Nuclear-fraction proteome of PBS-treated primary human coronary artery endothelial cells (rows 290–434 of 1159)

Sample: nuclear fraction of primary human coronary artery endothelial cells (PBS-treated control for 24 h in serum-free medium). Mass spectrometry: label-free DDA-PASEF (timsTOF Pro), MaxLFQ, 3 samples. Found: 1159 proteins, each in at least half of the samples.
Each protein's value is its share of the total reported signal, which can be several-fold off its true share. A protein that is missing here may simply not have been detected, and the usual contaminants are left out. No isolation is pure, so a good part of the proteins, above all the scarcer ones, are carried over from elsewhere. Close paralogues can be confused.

290. DDX17 (Probable ATP-dependent RNA helicase DDX17) [Q92841]; 0.051%, known location: nucleus and nucleolus
291. FLNA (Filamin-A) [P21333]; 0.051%, known location: cytoplasm and cell cortex
292. TOR1AIP1 (Torsin-1A-interacting protein 1) [Q5JTV8]; 0.051%, known location: nucleus
293. HNRNPA0 (Heterogeneous nuclear ribonucleoprotein A0) [Q13151]; 0.051%, known location: nucleus
294. SMC1A (Structural maintenance of chromosomes protein 1A) [Q14683]; 0.051%, known location: nucleus and chromosome
295. RUVBL1 (RuvB-like 1) [Q9Y265]; 0.051%, known location: nucleus and nucleoplasm
296. CTNND1 (Catenin delta-1) [A0A669KB05]; 0.051%
297. NOL7 (U3 small nucleolar RNA-associated protein NOL7) [Q9UMY1]; 0.05%, known location: nucleus and nucleolus
298. USP39 (Ubiquitin carboxyl-terminal hydrolase 39) [Q53GS9]; 0.05%, known location: nucleus
299. CCAR2 (Cell cycle and apoptosis regulator protein 2) [Q8N163]; 0.05%, known location: nucleus and cytoplasm
300. DAZAP1 (DAZ-associated protein 1) [Q96EP5]; 0.05%, known location: cytoplasm and nucleus
301. POLR1G (DNA-directed RNA polymerase I subunit RPA34) [O15446]; 0.05%, known location: nucleus and nucleolus
302. SF3A1 (Splicing factor 3A subunit 1) [Q15459]; 0.05%, known location: nucleus
303. DERPC (Decreased expression in renal and prostate cancer protein) [P0CG12]; 0.05%, known location: nucleus
304. THOC1 (THO complex subunit 1) [Q96FV9]; 0.05%, known location: nucleus and nucleoplasm
305. RRP15 (RRP15-like protein) [Q9Y3B9]; 0.049%
306. SPTAN1 (Spectrin alpha chain, non-erythrocytic 1) [Q13813]; 0.049%, known location: cytoplasm and cytoskeleton
307. HSPA9 (Stress-70 protein, mitochondrial) [P38646]; 0.049%, known location: mitochondrion and nucleus
308. ZNF326 (DBIRD complex subunit ZNF326) [Q5BKZ1]; 0.049%, known location: nucleus
309. TJP1 (Tight junction protein ZO-1) [A0A7I2V5U5]; 0.049%
310. ATP1A1 (Sodium/potassium-transporting ATPase subunit alpha-1) [P05023]; 0.049%, known location: cell membrane and basolateral cell membrane
311. RPS12 (Small ribosomal subunit protein eS12) [P25398]; 0.049%, known location: cytoplasm and nucleus
312. ELAVL1 (ELAV-like protein 1) [Q15717]; 0.049%, known location: cytoplasm and nucleus
313. RPL34 (Large ribosomal subunit protein eL34) [P49207]; 0.049%, known location: cytoplasm and cytosol
314. RPS25 (Small ribosomal subunit protein eS25) [P62851]; 0.049%, known location: cytoplasm
315. SLTM (SAFB-like transcription modulator) [Q9NWH9]; 0.049%, known location: nucleus
316. PRKDC (DNA-dependent protein kinase catalytic subunit) [P78527]; 0.049%, known location: nucleus and nucleolus
317. TECR (Very-long-chain enoyl-CoA reductase) [Q9NZ01]; 0.049%, known location: endoplasmic reticulum
318. MAGOHB (Protein mago nashi homolog 2) [Q96A72]; 0.048%, known location: nucleus
319. EEF2 (Elongation factor 2) [P13639]; 0.048%, known location: cytoplasm and nucleus
320. HNRNPUL1 (Heterogeneous nuclear ribonucleoprotein U-like protein 1) [Q9BUJ2]; 0.048%, known location: nucleus
321. GNB2 (Guanine nucleotide-binding protein G(I)/G(S)/G(T) subunit beta-2) [P62879]; 0.048%, known location: cytoplasm and perinuclear region
322. MYEF2 (Myelin expression factor 2) [A0A0A0MR39]; 0.048%
323. HNRNPAB (Heterogeneous nuclear ribonucleoprotein A/B) [D6R9P3]; 0.048%
324. PRPF4 (U4/U6 small nuclear ribonucleoprotein Prp4) [O43172]; 0.048%, known location: nucleus
325. NPM3 (Nucleoplasmin-3) [O75607]; 0.048%, known location: nucleus and nucleolus
326. RASIP1 (Ras-interacting protein 1) [Q5U651]; 0.047%, known location: cytoplasm and perinuclear region
327. RAD50 (DNA repair protein RAD50) [Q92878]; 0.047%, known location: nucleus and chromosome
328. NOP2 (28S rRNA (cytosine(4447)-C(5))-methyltransferase) [P46087]; 0.047%, known location: nucleus and nucleolus
329. RBM25 (RNA-binding protein 25) [P49756]; 0.047%, known location: nucleus and cytoplasm
330. CENPV (Centromere protein V) [Q7Z7K6]; 0.047%, known location: chromosome and centromere
331. PCBP1 (Poly(rC)-binding protein 1) [Q15365]; 0.047%, known location: nucleus and cytoplasm
332. ENY2 (Transcription and mRNA export factor ENY2) [Q9NPA8]; 0.046%, known location: nucleus and nucleoplasm
333. MAP4 (Microtubule-associated protein 4) [P27816]; 0.046%, known location: cytoplasm and cytoskeleton
334. RPL15 (Large ribosomal subunit protein eL15) [P61313]; 0.046%, known location: cytoplasm
335. PQBP1 (Polyglutamine-binding protein 1) [O60828]; 0.046%, known location: nucleus and cytoplasmic granule
336. CHD4 (Chromodomain-helicase-DNA-binding protein 4) [Q14839]; 0.046%, known location: nucleus and cytoplasm
337. POM121C (Nuclear envelope pore membrane protein POM 121C) [A8CG34]; 0.046%, known location: nucleus and nuclear pore complex
338. RPS3A (Small ribosomal subunit protein eS1) [P61247]; 0.046%, known location: cytoplasm and nucleus
339. MYBBP1A (Myb-binding protein 1A) [Q9BQG0]; 0.046%, known location: cytoplasm and nucleus
340. RPL35 (Large ribosomal subunit protein uL29) [P42766]; 0.046%, known location: cytoplasm
341. AIMP1 (Aminoacyl tRNA synthase complex-interacting multifunctional protein 1) [Q12904]; 0.046%, known location: nucleus and cytoplasm
342. CHERP (Calcium homeostasis endoplasmic reticulum protein) [Q8IWX8]; 0.046%, known location: cytoplasm and perinuclear region
343. TUBB4A (Tubulin beta-4A chain) [P04350]; 0.046%, known location: cytoplasm and cytoskeleton
344. PABPN1 (Polyadenylate-binding protein 2) [Q86U42]; 0.045%, known location: nucleus and cytoplasm
345. SHMT2 (Serine hydroxymethyltransferase, mitochondrial) [P34897]; 0.045%, known location: mitochondrion and cytoplasm
346. SMARCC2 (SWI/SNF complex subunit SMARCC2) [Q8TAQ2]; 0.045%, known location: nucleus
347. VAT1 (Synaptic vesicle membrane protein VAT-1 homolog) [Q99536]; 0.045%, known location: cytoplasm and mitochondrion
348. NCOR1 (Nuclear receptor corepressor 1) [O75376]; 0.045%, known location: nucleus
349. BOP1 (Ribosome biogenesis protein BOP1) [Q14137]; 0.045%, known location: nucleus and nucleolus
350. MSN (Moesin) [P26038]; 0.045%, known location: cell membrane and cytoplasm
351. FN1 (Fibronectin) [P02751]; 0.045%, known location: secreted and extracellular space
352. CDC5L (Cell division cycle 5-like protein) [Q99459]; 0.045%, known location: nucleus and cytoplasm
353. CKAP4 (Cytoskeleton-associated protein 4) [Q07065]; 0.044%, known location: endoplasmic reticulum and cell membrane
354. NOC3L (Nucleolar complex protein 3 homolog) [Q8WTT2]; 0.044%, known location: nucleus and nucleolus
355. RPL13A (Large ribosomal subunit protein uL13) [P40429]; 0.044%, known location: cytoplasm
356. NOP58 (Nucleolar protein 58) [Q9Y2X3]; 0.044%, known location: nucleus and nucleolus
357. EWSR1 (RNA-binding protein EWS) [Q01844]; 0.044%, known location: nucleus and cytoplasm
358. RANBP2 (E3 SUMO-protein ligase RanBP2) [P49792]; 0.044%, known location: nucleus and nuclear pore complex
359. RPS23 (Small ribosomal subunit protein uS12) [P62266]; 0.043%, known location: cytoplasm and cytosol
360. H1-3 (Histone H1.3) [P16402]; 0.043%, known location: nucleus and chromosome
361. SRSF2 (Serine/arginine-rich splicing factor 2) [Q01130]; 0.043%, known location: nucleus and nucleoplasm
362. SRP9 (Signal recognition particle 9 kDa protein) [P49458]; 0.043%, known location: cytoplasm
363. SUB1 (Activated RNA polymerase II transcriptional coactivator p15) [P53999]; 0.043%, known location: nucleus
364. RPS21 (Small ribosomal subunit protein eS21) [P63220]; 0.043%, known location: cytoplasm and cytosol
365. SERPINH1 (Serpin H1) [P50454]; 0.043%, known location: endoplasmic reticulum
366. TUBB4B (Tubulin beta-4B chain) [P68371]; 0.043%, known location: cytoplasm and cytoskeleton
367. RPL38 (Large ribosomal subunit protein eL38) [P63173]; 0.043%, known location: cytoplasm
368. PYCR2 (Pyrroline-5-carboxylate reductase 2) [Q96C36]; 0.043%, known location: cytoplasm and mitochondrion
369. DDX23 (Probable ATP-dependent RNA helicase DDX23) [Q9BUQ8]; 0.043%, known location: nucleus and chromosome
370. MYO1D (Unconventional myosin-Id) [O94832]; 0.043%, known location: cytoplasm and perikaryon
371. LEMD2 (LEM domain-containing protein 2) [Q8NC56]; 0.042%, known location: nucleus and cytoplasm
372. SRSF10 (Serine/arginine-rich splicing factor 10) [O75494]; 0.042%, known location: nucleus and cytoplasm
373. HSP90AB1 (Heat shock protein HSP 90-beta) [P08238]; 0.042%, known location: cytoplasm and melanosome
374. EMG1 (Ribosomal RNA small subunit methyltransferase NEP1) [Q92979]; 0.042%, known location: nucleus and nucleolus
375. GNL3 (Guanine nucleotide-binding protein-like 3) [Q9BVP2]; 0.042%, known location: nucleus and nucleolus
376. MYH10 (Myosin-10) [P35580]; 0.042%, known location: cell projection and lamellipodium
377. NUP62 (Nuclear pore glycoprotein p62) [P37198]; 0.042%, known location: nucleus and nuclear pore complex
378. ZNF638 (Zinc finger protein 638) [Q14966]; 0.042%, known location: nucleus
379. TUFM (Elongation factor Tu, mitochondrial) [P49411]; 0.042%, known location: mitochondrion
380. LUZP1 (Leucine zipper protein 1) [Q86V48]; 0.042%, known location: cytoplasm and cytoskeleton
381. EIF6 (Eukaryotic translation initiation factor 6) [P56537]; 0.042%, known location: cytoplasm and nucleus
382. NUP98 (Nuclear pore complex protein Nup98-Nup96) [P52948]; 0.042%, known location: nucleus and nuclear pore complex
383. CD44 (CD44 antigen) [P16070]; 0.042%, known location: cell membrane and cell projection
384. DDX27 (Probable ATP-dependent RNA helicase DDX27) [Q96GQ7]; 0.042%, known location: nucleus and nucleolus
385. CAVIN3 (Caveolae-associated protein 3) [Q969G5]; 0.041%, known location: cytoplasm and membrane
386. PPP1R12A (Protein phosphatase 1 regulatory subunit 12A) [O14974]; 0.041%, known location: cytoplasm and cytoskeleton
387. GNB1 (Guanine nucleotide-binding protein G(I)/G(S)/G(T) subunit beta-1) [P62873]; 0.041%
388. DYSF (Dysferlin) [O75923]; 0.041%, known location: cell membrane and sarcolemma
389. RRS1 (Ribosome biogenesis regulatory protein homolog) [Q15050]; 0.041%, known location: nucleus and nucleolus
390. CAVIN2 (Caveolae-associated protein 2) [O95810]; 0.041%, known location: cytoplasm and cytosol
391. PDCD11 (Protein RRP5 homolog) [Q14690]; 0.041%, known location: nucleus and nucleolus
392. NUP133 (Nuclear pore complex protein Nup133) [Q8WUM0]; 0.041%, known location: nucleus and nuclear pore complex
393. KRT19 (Keratin, type I cytoskeletal 19) [P08727]; 0.041%
394. EHD4 (EH domain-containing protein 4) [Q9H223]; 0.041%, known location: early endosome membrane and recycling endosome membrane
395. NOP56 (Nucleolar protein 56) [O00567]; 0.041%, known location: nucleus and nucleolus
396. SUN2 (SUN domain-containing protein 2) [Q9UH99]; 0.041%, known location: nucleus and endosome membrane
397. DDX52 (Probable ATP-dependent RNA helicase DDX52) [Q9Y2R4]; 0.041%, known location: nucleus and nucleolus
398. RECQL (ATP-dependent DNA helicase Q1) [P46063]; 0.04%, known location: nucleus
399. GAR1 (H/ACA ribonucleoprotein complex subunit 1) [Q9NY12]; 0.04%, known location: nucleus and nucleolus
400. HEATR1 (HEAT repeat-containing protein 1) [Q9H583]; 0.04%, known location: nucleus and nucleolus
401. UTP14A (U3 small nucleolar RNA-associated protein 14 homolog A) [Q9BVJ6]; 0.04%, known location: nucleus and nucleolus
402. BRIX1 (Ribosome biogenesis protein BRX1 homolog) [Q8TDN6]; 0.04%, known location: nucleus and nucleolus
403. SF3A2 (Splicing factor 3A subunit 2) [Q15428]; 0.04%, known location: nucleus
404. PELP1 (Proline-, glutamic acid- and leucine-rich protein 1) [Q8IZL8]; 0.04%, known location: nucleus and nucleolus
405. HADHB (Trifunctional enzyme subunit beta, mitochondrial) [P55084]; 0.04%, known location: mitochondrion and endoplasmic reticulum
406. RUVBL2 (RuvB-like 2) [Q9Y230]; 0.04%, known location: nucleus and nucleoplasm
407. HCFC1 (Host cell factor 1) [P51610]; 0.04%, known location: cytoplasm and nucleus
408. SYNPO (Synaptopodin) [Q8N3V7]; 0.04%, known location: cytoplasm and cytoskeleton
409. NCL (Nucleolin) [P19338]; 0.039%, known location: nucleus and nucleolus
410. RRP12 (RRP12-like protein) [Q5JTH9]; 0.039%, known location: nucleus and nucleolus
411. CNP (2',3'-cyclic-nucleotide 3'-phosphodiesterase) [P09543]; 0.039%, known location: membrane and melanosome
412. SURF6 (Surfeit locus protein 6) [O75683]; 0.039%, known location: nucleus and nucleoplasm
413. MTA2 (Metastasis-associated protein MTA2) [O94776]; 0.039%, known location: nucleus
414. PKM (Pyruvate kinase PKM) [P14618]; 0.038%, known location: cytoplasm and nucleus
415. RRP1 (Ribosomal RNA processing protein 1 homolog A) [P56182]; 0.038%, known location: nucleus and nucleolus
416. FTSJ3 (pre-rRNA 2'-O-ribose RNA methyltransferase FTSJ3) [Q8IY81]; 0.038%, known location: nucleus and nucleolus
417. BMS1 (Ribosome biogenesis protein BMS1 homolog) [Q14692]; 0.038%, known location: nucleus and nucleolus
418. WDR75 (WD repeat-containing protein 75) [Q8IWA0]; 0.038%, known location: nucleus and nucleolus
419. PXDN (Peroxidasin homolog) [Q92626]; 0.038%, known location: secreted and extracellular space
420. LSM4 (U6 snRNA-associated Sm-like protein LSm4) [Q9Y4Z0]; 0.038%, known location: nucleus
421. ARID1A (AT-rich interactive domain-containing protein 1A) [O14497]; 0.037%, known location: nucleus
422. WDR18 (WD repeat-containing protein 18) [Q9BV38]; 0.037%, known location: nucleus and nucleolus
423. MFAP1 (Microfibrillar-associated protein 1) [P55081]; 0.037%, known location: nucleus
424. RBM22 (Pre-mRNA-splicing factor RBM22) [Q9NW64]; 0.037%, known location: nucleus and cytoplasm
425. HLA-A (HLA class I histocompatibility antigen, A alpha chain) [P04439]; 0.037%, known location: cell membrane and endoplasmic reticulum
426. GANAB (Neutral alpha-glucosidase AB) [Q14697]; 0.037%, known location: endoplasmic reticulum and Golgi
427. RANGAP1 (Ran GTPase-activating protein 1) [P46060]; 0.037%, known location: cytoplasm and nucleus
428. PRPF3 (U4/U6 small nuclear ribonucleoprotein Prp3) [O43395]; 0.037%, known location: nucleus
429. TBL3 (Transducin beta-like protein 3) [Q12788]; 0.037%, known location: nucleus and nucleolus
430. ARPC1B (Actin-related protein 2/3 complex subunit 1B) [O15143]; 0.037%, known location: cytoplasm and cytoskeleton
431. RTCB (RNA-splicing ligase RtcB homolog) [Q9Y3I0]; 0.037%, known location: nucleus and cytoplasm
432. CALD1 (Caldesmon) [Q05682]; 0.037%, known location: cytoplasm and cytoskeleton
433. DCAF13 (DDB1- and CUL4-associated factor 13) [Q9NV06]; 0.037%, known location: nucleus and nucleolus
434. PDIA6 (Protein disulfide-isomerase A6) [Q15084]; 0.037%, known location: endoplasmic reticulum and cell membrane